PNKD metallo-beta-lactamase domain containing (PNKD), Sus scrofa

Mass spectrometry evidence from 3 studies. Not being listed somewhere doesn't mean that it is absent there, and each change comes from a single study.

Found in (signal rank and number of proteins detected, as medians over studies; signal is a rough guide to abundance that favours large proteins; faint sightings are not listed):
proximal colon	rank 2300 of 3500 (1 study)
liver	rank 3400 of 5600 (1 study)
pancreas	rank 4000 of 6900 (1 study)